LOC123145709, Ferredoxin--nitrite reductase chloroplastic, Triticum aestivum

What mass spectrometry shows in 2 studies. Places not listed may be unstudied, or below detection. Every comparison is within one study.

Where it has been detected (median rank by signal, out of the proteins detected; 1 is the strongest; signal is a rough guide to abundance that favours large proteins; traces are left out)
  root | rank 1700 of 6100 (1 study)
  leaf | rank 1600 of 4100 (1 study)

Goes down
  leaves of hydroponically grown wheat seedlings (cultivar Leningradskaya 6) | drought (20% PEG-6000, 8 days) vs control | 1.8x (n=3)